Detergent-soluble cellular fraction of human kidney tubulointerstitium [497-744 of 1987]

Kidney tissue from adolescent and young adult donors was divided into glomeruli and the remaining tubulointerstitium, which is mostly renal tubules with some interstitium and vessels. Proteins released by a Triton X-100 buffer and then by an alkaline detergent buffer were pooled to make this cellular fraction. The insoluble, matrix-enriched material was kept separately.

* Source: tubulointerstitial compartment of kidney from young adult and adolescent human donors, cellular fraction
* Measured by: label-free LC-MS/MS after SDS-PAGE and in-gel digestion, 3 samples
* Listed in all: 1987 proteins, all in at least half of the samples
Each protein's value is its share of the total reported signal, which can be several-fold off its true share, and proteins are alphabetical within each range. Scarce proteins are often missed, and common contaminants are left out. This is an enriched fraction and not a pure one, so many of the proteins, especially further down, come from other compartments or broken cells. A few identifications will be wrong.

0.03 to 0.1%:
* Acyl-CoA dehydrogenase family member 11 (ACAD11) [Q709F0]; annotated in: peroxisome and mitochondrion
* Actin-related protein 3 (ACTR3) [P61158]; annotated in: cytoplasm and cytoskeleton
* Aldehyde dehydrogenase X, mitochondrial (ALDH1B1) [P30837]; annotated in: mitochondrion
* ADP-ribosylation factor-like protein 8B (ARL8B) [Q9NVJ2]; annotated in: late endosome membrane and lysosome
* V-type proton ATPase subunit H (ATP6V1H) [Q9UI12]; annotated in: cytoplasmic vesicle and clathrin-coated vesicle membrane
* cDNA FLJ75700, highly similar to Homo sapiens complement component 1, q subcomponent binding protein (C1QBP), nuclear gene encoding mitochondrial protein, mRNA (C1QBP) [A8K651]
* CDGSH iron-sulfur domain-containing protein 2 (CISD2) [Q8N5K1]; annotated in: endoplasmic reticulum and mitochondrion
* Cytochrome c oxidase subunit 7C, mitochondrial (COX7C) [P15954]; annotated in: mitochondrion
* Cytochrome P450 20A1 (CYP20A1) [Q6UW02]; annotated in: membrane
* Endonuclease domain-containing 1 protein (ENDOD1) [O94919]; annotated in: secreted
* Intercellular adhesion molecule 1 (ICAM1) [Q5NKV8]
* Laminin subunit gamma-1 (LAMC1) [P11047]; annotated in: secreted and extracellular space
* Metaxin-1 (MTX1) [Q13505]; annotated in: membrane and mitochondrion
* NADH dehydrogenase [ubiquinone] 1 beta subcomplex subunit 7 (NDUFB7) [P17568]; annotated in: mitochondrion
* Pyruvate carboxylase, mitochondrial (PC) [P11498]; annotated in: mitochondrion
* Phospholipid phosphatase 1 (PLPP1) [O14494]; annotated in: cell membrane and apical cell membrane
* Synaptojanin-2-binding protein (SYNJ2BP) [P57105]; annotated in: mitochondrion

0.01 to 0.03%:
* glucose-6-phosphate isomerase (A0A0A0MTS2)
* Aladin (AAAS) [Q9NRG9]; annotated in: nucleus and nuclear pore complex
* ATP-binding cassette, sub-family B (MDR/TAP), member 1 (ABCB1) [A1L471]
* cDNA FLJ53353, highly similar to ATP-binding cassette sub-family D member 3 (ABCD3) [B4DL07]
* Palmitoyl-protein thioesterase ABHD10, mitochondrial (ABHD10) [Q9NUJ1]; annotated in: mitochondrion
* Phosphatidylserine lipase ABHD16A (ABHD16A) [O95870]; annotated in: membrane
* Isobutyryl-CoA dehydrogenase, mitochondrial (ACAD8) [Q9UKU7]; annotated in: mitochondrion
* Acyl-Coenzyme A dehydrogenase family, member 9, isoform CRA_b (ACAD9) [Q9H9W4]
* Acyl-coenzyme A thioesterase 13 (ACOT13) [Q9NPJ3]; annotated in: cytoplasm and cytosol
* Peroxisomal acyl-coenzyme A oxidase 1 (ACOX1) [Q15067]; annotated in: peroxisome
* Acyl-CoA synthetase family member 2, mitochondrial (ACSF2) [E9PF16]
* cDNA, FLJ95462, highly similar to Homo sapiens fatty-acid-Coenzyme A ligase, long-chain 3 (FACL3),mRNA (ACSL3) [B2RBE0]
* acetyl-coenzyme A synthetase (ACSS1) [Q7Z5G3]
* Actin-related protein 2 (ACTR2) [P61160]; annotated in: cytoplasm and cytoskeleton
* Alkyldihydroxyacetonephosphate synthase, peroxisomal (AGPS) [O00116]; annotated in: peroxisome
* Adenosylhomocysteinase (AHCY) [P23526]; annotated in: cytoplasm and melanosome
* Neuroblast differentiation-associated protein AHNAK (AHNAK) [Q09666]; annotated in: nucleus
* Allograft inflammatory factor 1-like (AIF1L) [Q9BQI0]; annotated in: cytoplasm and cytoskeleton
* Cytosolic 10-formyltetrahydrofolate dehydrogenase (ALDH1L1) [O75891]; annotated in: cytoplasm and cytosol
* Aldehyde dehydrogenase 5 family member A1 isoform C (ALDH5A1) [X5DNC0]
* Annexin A1 (ANXA1) [P04083]; annotated in: nucleus and cytoplasm
* Annexin (ANXA7) [B4DT77]
* Amine oxidase [copper-containing] 3 (AOC3) [Q16853]; annotated in: cell membrane
* AP-2 complex subunit alpha-2 (AP2A2) [A0A0G2JS82]
* AP-2 complex subunit mu (AP2M1) [Q96CW1]; annotated in: cell membrane and membrane
* beta-2-glycoprotein I (APOH) [D9IWP9]
* Arginase-1 (ARG1) [P05089]; annotated in: cytoplasm and cytoplasmic granule
* Rho GTPase-activating protein 1 (ARHGAP1) [Q07960]; annotated in: cytoplasm
* Actin-related protein 2/3 complex subunit 2 (ARPC2) [O15144]; annotated in: cytoplasm and cytoskeleton
* Actin-related protein 2/3 complex subunit 4 (ARPC4) [P59998]; annotated in: cytoplasm and cytoskeleton
* Aspartyl/asparaginyl beta-hydroxylase (ASPH) [Q12797]; annotated in: endoplasmic reticulum and sarcoplasmic reticulum membrane
* ATPase family AAA domain-containing protein 3A (ATAD3A) [H0Y2W2]
* Endoplasmic reticulum transmembrane helix translocase (ATP13A1) [Q9HD20]; annotated in: endoplasmic reticulum
* ATP synthase peripheral stalk subunit F6, mitochondrial (ATP5PF) [P18859]; annotated in: mitochondrion
* V-type proton ATPase subunit A (ATP6V0A1) [Q53X12]
* V-type proton ATPase 116 kDa subunit a 4 (ATP6V0A4) [Q9HBG4]; annotated in: apical cell membrane and basolateral cell membrane
* ATP synthase protein 8 (ATP8) [A0A096WXL7]
* Methylglutaconyl-CoA hydratase, mitochondrial (AUH) [Q13825]; annotated in: mitochondrion
* branched-chain-amino-acid aminotransferase (BCAT2) [B3KSI3]
* cDNA, FLJ79444, highly similar to 2-oxoisovalerate dehydrogenase subunit beta, mitochondrial (BCKDHB) [B7ZB80]
* cDNA FLJ77826, highly similar to Homo sapiens BCS1-like (yeast), mRNA (BCS1L) [A8JZZ8]
* Dehydrogenase/reductase SDR family member 6 (BDH2) [Q9BUT1]; annotated in: cytoplasm
* Ester hydrolase C11orf54 (C11orf54) [Q9H0W9]; annotated in: nucleus and cytoplasm
* MICOS complex subunit MIC13 (C19orf70) [A0A140TA86]
* Uncharacterized protein (C21orf33) [A0A0B4J2D5]
* Complement C3 (C3) [P01024]; annotated in: secreted and cell surface
* Complement component 9, isoform CRA_a (C9) [A0A024R035]
* Calpain small subunit 1 (CAPNS1) [P04632]; annotated in: cytoplasm and cell membrane
* F-actin-capping protein subunit alpha-2 (CAPZA2) [P47755]
* cDNA, FLJ93598, highly similar to Homo sapiens capping protein (actin filament) muscle Z-line, beta (CAPZB), mRNA (CAPZB) [B2R7T8]
* Caveolin-1 (CAV1) [Q03135]; annotated in: Golgi and cell membrane
* Carbonyl reductase [NADPH] 1 (CBR1) [P16152]; annotated in: cytoplasm
* T-complex protein 1 subunit beta (CCT2) [P78371]; annotated in: cytoplasm
* T-complex protein 1 subunit gamma (CCT3) [Q59H77]
* T-complex protein 1 subunit delta (CCT4) [P50991]; annotated in: cytoplasm and melanosome
* T-complex protein 1 subunit theta (CCT8) [P50990]; annotated in: cytoplasm and cytoskeleton
* Hematopoietic progenitor cell antigen CD34 (CD34) [P28906]; annotated in: membrane
* tetraspanin (CD63) [W6A4U0]
* CDP-diacylglycerol--inositol 3-phosphatidyltransferase (CDIPT) [B3KY94]
* Ceramide synthase 2 (CERS2) [Q5SZE1]
* Cocaine esterase (CES2) [O00748]; annotated in: endoplasmic reticulum
* Cofilin-1 (CFL1) [E9PK25]
* Creatine kinase brain isoform 2 (CKB) [A0A0S2Z471]
* Creatine kinase S-type, mitochondrial (CKMT2) [P17540]; annotated in: mitochondrion
* Clusterin (CLU) [P10909]; annotated in: secreted and cytoplasm
* Carboxymethylenebutenolidase homolog (CMBL) [Q96DG6]; annotated in: cytoplasm and cytosol
* Cytochrome c oxidase assembly factor 3 homolog, mitochondrial (COA3) [Q9Y2R0]; annotated in: mitochondrion
* Collagen alpha-3(IV) chain (COL4A3) [Q01955]; annotated in: secreted and extracellular space
* Collagen alpha-1(VI) chain (COL6A1) [A0A087X0S5]
* Cytochrome c oxidase subunit 1 (COX1) [A0A059RWU6]
* Cytochrome c oxidase subunit 7A1, mitochondrial (COX7A1) [P24310]; annotated in: mitochondrion
* Cytochrome c oxidase subunit 7A2-like, mitochondrial (COX7A2L) [O14548]; annotated in: mitochondrion
* Copine-8 (CPNE8) [Q86YQ8]
* Complement receptor type 1 (CR1) [Q5SR44]
* Cathepsin B (CTSB) [P07858]; annotated in: lysosome and melanosome
* Cytochrome b5 type B (CYB5B) [O43169]; annotated in: mitochondrion
* cytochrome b (CYTB) [L7XWW6]
* Dihydroorotate dehydrogenase (quinone), mitochondrial (DHODH) [Q02127]; annotated in: mitochondrion
* Dehydrogenase/reductase SDR family member 1 (DHRS1) [Q96LJ7]; annotated in: endoplasmic reticulum
* Dehydrogenase/reductase SDR family member 4 (DHRS4) [Q9BTZ2]; annotated in: peroxisome and nucleus
* DnaJ homolog subfamily A member 3, mitochondrial (DNAJA3) [Q96EY1]; annotated in: mitochondrion and cytoplasm
* Dolichol-phosphate mannosyltransferase subunit 1 (DPM1) [H0Y368]
* Cytoplasmic dynein 1 heavy chain 1 (DYNC1H1) [Q14204]; annotated in: cytoplasm and cytoskeleton
* Vitamin K epoxide reductase domain-containing protein (E9PLN8)
* testis tissue sperm-binding protein Li 76m (ECHDC3) [A0A140VKF9]
* Elongation factor 2 (EEF2) [P13639]; annotated in: cytoplasm and nucleus
* EH domain-containing protein 3 (EHD3) [Q9NZN3]; annotated in: recycling endosome membrane and cell membrane
* EH domain-containing protein 4 (EHD4) [Q9H223]; annotated in: early endosome membrane and recycling endosome membrane
* cDNA FLJ78244, highly similar to Homo sapiens eukaryotic translation initiation factor 4A, isoform 1 (EIF4A1), mRNA (EIF4A1) [A8K7F6]
* ER membrane protein complex subunit 1 (EMC1) [Q8N766]; annotated in: endoplasmic reticulum
* EMC2 [A8K4K9]
* Extended synaptotagmin-2 (ESYT2) [H7BXI1]
* Junctional adhesion molecule A (F11R) [Q9Y624]; annotated in: cell junction and tight junction
* 2-oxoisovalerate dehydrogenase subunit alpha (F5H5P2)
* Fabp1 protein (FABP1) [Q05CP7]
* Oxaloacetate tautomerase FAHD1, mitochondrial (FAHD1) [Q6P587]; annotated in: mitochondrion and cytoplasm
* Protein FAM151A (FAM151A) [Q8WW52]; annotated in: membrane
* filamin B, beta (actin binding protein 278), isoform CRA_a (FLNB) [A0A024R321]
* Ferritin light chain (FTL) [P02792]; annotated in: cytoplasmic vesicle and autophagosome
* Rab GDP dissociation inhibitor (GDI2) [B4DLV7]
* Gamma-glutamyl hydrolase (GGH) [Q92820]; annotated in: secreted and extracellular space
* cDNA FLJ54146, highly similar to Growth hormone-inducible transmembrane protein (GHITM) [B4DSV8]
* Guanine nucleotide-binding protein subunit alpha-13 (GNA13) [Q14344]; annotated in: cell membrane and melanosome
* Guanine nucleotide-binding protein G(i) subunit alpha-3 (GNAI3) [P08754]; annotated in: cytoplasm and cell membrane
* Guanine nucleotide-binding protein G(q) subunit alpha (GNAQ) [P50148]; annotated in: cell membrane and Golgi
* Guanine nucleotide-binding protein G(I)/G(S)/G(O) subunit gamma-12 (GNG12) [Q9UBI6]; annotated in: cell membrane
* Glutathione peroxidase (GPX4) [K7ERP4]
* 2-Hydroxyacid oxidase 2 (HAO2) [Q9NYQ3]; annotated in: peroxisome
* HLA class II histocompatibility antigen, DP alpha 1 chain (HLA-DPA1) [P20036]; annotated in: cell membrane and endoplasmic reticulum
* Signal peptide peptidase (HM13) [Q8TCT9]; annotated in: endoplasmic reticulum and membrane
* Hydroxymethylglutaryl-CoA lyase, mitochondrial (HMGCL) [P35914]; annotated in: mitochondrion and peroxisome
* Heterogeneous nuclear ribonucleoproteins A2/B1 (HNRNPA2B1) [P22626]; annotated in: nucleus and nucleoplasm
* Heterogeneous nuclear ribonucleoprotein M (HNRNPM) [P52272]; annotated in: nucleus and nucleolus
* Heterochromatin protein 1-binding protein 3 (HP1BP3) [Q5SSJ5]; annotated in: nucleus and chromosome
* Hippocalcin-like protein 1 (HPCAL1) [P37235]; annotated in: membrane
* Estradiol 17-beta-dehydrogenase 11 (HSD17B11) [Q8NBQ5]; annotated in: endoplasmic reticulum and lipid droplet
* (3R)-3-hydroxyacyl-CoA dehydrogenase (HSD17B8) [Q92506]; annotated in: mitochondrion
* Heat shock protein HSP 90-beta (HSP90AB1) [P08238]; annotated in: cytoplasm and melanosome
* HSPA12B protein (HSPA12B) [B7ZLP2]
* Interferon induced transmembrane protein 1 (9-27), isoform CRA_a (IFITM1) [A0A024R210]
* Cation-independent mannose-6-phosphate receptor (IGF2R) [P11717]; annotated in: Golgi and endosome membrane
* IST1 homolog (IST1) [H3BMU1]
* Inositol 1,4,5-trisphosphate-gated calcium channel ITPR1 (ITPR1) [Q14643]; annotated in: endoplasmic reticulum and cytoplasmic vesicle
* Kin of IRRE-like protein 1 (KIRREL1) [Q96J84]; annotated in: cell membrane
* Kynurenine 3-monooxygenase (KMO) [A0A024R3S9]
* Neural cell adhesion molecule L1 (L1CAM) [P32004]; annotated in: cell membrane and cell projection
* Laminin subunit beta-1 (LAMB1) [G3XAI2]
* Lysosome-associated membrane glycoprotein 2 (LAMP2) [P13473]; annotated in: lysosome and endosome membrane
* lamin B receptor, isoform CRA_a (LBR) [A0A024R3R5]
* Inner nuclear membrane protein Man1 (LEMD3) [Q9Y2U8]; annotated in: nucleus
* cDNA, FLJ94965, highly similar to Homo sapiens leucyl/cystinyl aminopeptidase (LNPEP), mRNA (LNPEP) [B2RAK1]
* Lysophospholipid acyltransferase 5 (LPCAT3) [Q6P1A2]; annotated in: endoplasmic reticulum
* Leucine-rich repeat-containing protein 59 (LRRC59) [Q96AG4]; annotated in: microsome membrane and endoplasmic reticulum
* M6pr protein (M6PR) [Q6I9U3]
* Dolichyl-diphosphooligosaccharide--protein glycosyltransferase subunit MAGT1 (MAGT1) [Q9H0U3]; annotated in: cell membrane and endoplasmic reticulum
* Membrane-bound acylglycerophosphatidylinositol O-acyltransferase MBOAT7 (MBOAT7) [Q96N66]; annotated in: endoplasmic reticulum
* Methylcrotonoyl-CoA carboxylase subunit alpha, mitochondrial (MCCC1) [Q96RQ3]; annotated in: mitochondrion
* Calcium uniporter protein, mitochondrial (MCU) [Q8NE86]; annotated in: mitochondrion
* Lactadherin (MFGE8) [Q08431]; annotated in: membrane and secreted
* Macrophage migration inhibitory factor (MIF) [P14174]; annotated in: secreted and cytoplasm
* Methylmalonyl-CoA mutase, mitochondrial (MMUT) [P22033]; annotated in: mitochondrion and cytoplasm
* Mannose-P-dolichol utilization defect 1 protein (MPDU1) [J3KT75]
* C-type mannose receptor 2 (MRC2) [Q9UBG0]; annotated in: membrane
* Protein LYRIC (MTDH) [Q86UE4]; annotated in: endoplasmic reticulum and nucleus
* Arylacetamide deacetylase-like 1 (NCEH1) [A0A0R4J2G3]
* Nicalin (NCLN) [B2RA56]
* Nicastrin (NCSTN) [Q92542]; annotated in: membrane and cytoplasmic vesicle membrane
* NADH-ubiquinone oxidoreductase chain 1 (ND1) [A0S8J7]
* NADH-ubiquinone oxidoreductase chain 2 (ND2) [E5E139]
* Transformation-related protein 14 (NDRG1) [Q597H1]
* NADH dehydrogenase [ubiquinone] 1 alpha subcomplex subunit 2 (NDUFA2) [O43678]; annotated in: mitochondrion
* NADH dehydrogenase [ubiquinone] 1 alpha subcomplex subunit 3 (NDUFA3) [O95167]; annotated in: mitochondrion
* NADH dehydrogenase [ubiquinone] 1 alpha subcomplex subunit 6 (NDUFA6) [P56556]; annotated in: mitochondrion
* NDUFA7 protein (NDUFA7) [Q32Q14]
* neuronal protein (NDUFB11) [Q7Z4X2]
* NADH dehydrogenase [ubiquinone] 1 beta subcomplex subunit 3 (NDUFB3) [O43676]; annotated in: mitochondrion
* NADH dehydrogenase [ubiquinone] 1 beta subcomplex subunit 6 (NDUFB6) [O95139]; annotated in: mitochondrion
* Na(+)/H(+) exchange regulatory cofactor NHE-RF1 (NHERF1) [O14745]; annotated in: cytoplasm and apical cell membrane
* Nidogen-2 (NID2) [Q14112]; annotated in: secreted and extracellular space
* Protein NipSnap homolog 2 (NIPSNAP2) [O75323]; annotated in: mitochondrion
* Nucleoside diphosphate kinase (NME1-NME2) [Q32Q12]
* Nurim (NRM) [Q8IXM6]; annotated in: nucleus
* Nuclear pore complex protein Nup155 (NUP155) [O75694]; annotated in: nucleus and nuclear pore complex
* Nuclear pore complex protein Nup93 (NUP93) [Q8N1F7]; annotated in: nucleus and nuclear pore complex
* 2-oxoglutarate dehydrogenase-like, mitochondrial (OGDHL) [Q9ULD0]; annotated in: mitochondrion
* Succinyl-CoA:3-ketoacid coenzyme A transferase 1, mitochondrial (OXCT1) [P55809]; annotated in: mitochondrion
* Programmed cell death protein 6 (PDCD6) [O75340]; annotated in: endoplasmic reticulum and cytoplasmic vesicle
* Platelet-derived growth factor receptor beta (PDGFRB) [P09619]; annotated in: cell membrane and cytoplasmic vesicle
* Na(+)/H(+) exchange regulatory cofactor NHE-RF3 (PDZK1) [Q5T2W1]; annotated in: membrane and cell membrane
* ATP-dependent 6-phosphofructokinase, liver type (PFKL) [P17858]; annotated in: cytoplasm
* Profilin-1 (PFN1) [P07737]; annotated in: cytoplasm and cytoskeleton
* Phospholipid phosphatase 3 (PLPP3) [O14495]; annotated in: cell membrane and basolateral cell membrane
* Plexin-B2 (PLXNB2) [O15031]; annotated in: cell membrane
* purine nucleoside phosphorylase (PNP) [Q8N7G1]
* Uncharacterized protein (POR) [Q59ED7]
* cDNA FLJ77680, highly similar to Homo sapiens protein phosphatase 2 (formerly 2A), regulatory subunit A (PR 65), alpha isoform (PPP2R1A), mRNA (PPP2R1A) [A8K3H8]
* cDNA FLJ60461, highly similar to Peroxiredoxin-2 (PRDX2) [B4DF70]
* Ras-related protein Rab-10 (RAB10) [P61026]; annotated in: cytoplasmic vesicle membrane and Golgi
* Ras-related protein Rab-21 (RAB21) [Q9UL25]; annotated in: endoplasmic reticulum and Golgi
* RAB6A protein (RAB6A) [Q6FGX3]
* Ras-related protein Ral-B (RALB) [P11234]; annotated in: cell membrane and midbody
* Retinol dehydrogenase 13 (RDH13) [Q8NBN7]; annotated in: mitochondrion
* Radixin (RDX) [P35241]; annotated in: cell membrane and cytoplasm
* Transforming protein RhoA (RHOA) [P61586]; annotated in: cell membrane and cytoplasm
* Large ribosomal subunit protein uL10 (RPLP0) [P05388]; annotated in: nucleus and cytoplasm
* Reticulon-3 (RTN3) [O95197]; annotated in: endoplasmic reticulum and Golgi
* Protein S100-A8 (S100A8) [P05109]; annotated in: secreted and cytoplasm
* Protein S100-A9 (S100A9) [P06702]; annotated in: secreted and cytoplasm
* Vesicle-trafficking protein SEC22b (SEC22B) [O75396]; annotated in: endoplasmic reticulum and Golgi
* Protein transport protein Sec61 subunit alpha isoform 1 (SEC61A1) [B4DR61]
* Protein sel-1 homolog 1 (SEL1L) [Q9UBV2]; annotated in: endoplasmic reticulum
* Methanethiol oxidase (SELENBP1) [Q13228]; annotated in: nucleus and cytoplasm
* Alpha-1-antitrypsin (SERPINA1) [P01009]; annotated in: secreted and endoplasmic reticulum
* cDNA FLJ55124, highly similar to Plasma serine protease inhibitor (SERPINA5) [B4DPC7]
* Serine hydroxymethyltransferase, mitochondrial (SHMT2) [P34897]; annotated in: mitochondrion and cytoplasm
* cDNA FLJ59488, highly similar to Solute carrier family 13 member 3 (SLC13A3) [B4DF27]
* cDNA FLJ53456, highly similar to Homo sapiens solute carrier family 22 (organic anion transporter), member 8 (SLC22A8), mRNA (SLC22A8) [B4DPI4]
* Glucose-6-phosphate exchanger SLC37A4 (SLC37A4) [U3KQS2]
* Amino acid transporter heavy chain SLC3A1 (SLC3A1) [Q07837]; annotated in: cell membrane and apical cell membrane
* Choline transporter-like protein 1 (SLC44A1) [Q8WWI5]; annotated in: cell membrane and mitochondrion
* Sodium-coupled monocarboxylate transporter 2 (SLC5A12) [Q1EHB4]; annotated in: apical cell membrane
* Sodium/glucose cotransporter 2 (SLC5A2) [P31639]; annotated in: apical cell membrane
* Single-stranded DNA-binding protein, mitochondrial (SSBP1) [Q04837]; annotated in: mitochondrion
* Dolichyl-diphosphooligosaccharide--protein glycosyltransferase subunit STT3B (STT3B) [Q8TCJ2]; annotated in: endoplasmic reticulum
* Transgelin (TAGLN) [Q01995]; annotated in: cytoplasm
* T-complex protein 1 subunit alpha (TCP1) [P17987]; annotated in: cytoplasm and cytosol
* Protein THEM6 (THEM6) [Q8WUY1]; annotated in: secreted
* Mitochondrial import inner membrane translocase subunit TIM50 (TIMM50) [Q3ZCQ8]; annotated in: mitochondrion and nucleus
* Delta(14)-sterol reductase TM7SF2 (TM7SF2) [O76062]; annotated in: microsome membrane and endoplasmic reticulum
* Transmembrane 9 superfamily member (TM9SF2) [B3KSG9]
* Transmembrane 9 superfamily member 3 (TM9SF3) [Q9HD45]; annotated in: membrane
* cDNA FLJ52153, highly similar to Transmembrane emp24 domain-containing protein 2 (TMED2) [B4DP27]
* Transmembrane emp24 domain-containing protein 5 (TMED5) [Q9Y3A6]; annotated in: endoplasmic reticulum and Golgi
* Transmembrane protein 245 (TMEM245) [Q9H330]; annotated in: membrane
* TMEM33 [A6QKW0]
* Lamina-associated polypeptide 2, isoforms beta/gamma (TMPO) [G5E972]
* TMX3 protein (TMX3) [Q3B7X1]
* Transportin-1 (TNPO1) [Q92973]; annotated in: cytoplasm and nucleus
* Mitochondrial import receptor subunit TOM22 homolog (TOMM22) [Q9NS69]; annotated in: mitochondrion
* Mitochondrial import receptor subunit TOM40 homolog (TOMM40) [O96008]; annotated in: mitochondrion
* cDNA FLJ57240, highly similar to Mitochondrial proteins import receptor (TOMM70A) [B4DZ87]
* Trap1 protein (TRAP1) [Q9BV61]
* sulfurtransferase (TST) [Q53EW8]
* Tubulin alpha-1A chain (TUBA1A) [Q71U36]; annotated in: cytoplasm and cytoskeleton
* Tubulin alpha-4A chain (TUBA4A) [P68366]; annotated in: cytoplasm and cytoskeleton
* tubulin beta chain (TUBB4B) [Q8IWP6]
* Thioredoxin (TXN) [P10599]; annotated in: nucleus and cytoplasm
* Ubiquitin-like modifier-activating enzyme 1 (UBA1) [P22314]; annotated in: cytoplasm and mitochondrion
* Vesicle-associated membrane protein 2 (VAMP2) [J3QRU4]
* 14-3-3 protein epsilon (YWHAE) [P62258]; annotated in: nucleus and cytoplasm
* CAAX prenyl protease 1 homolog (ZMPSTE24) [O75844]; annotated in: endoplasmic reticulum and nucleus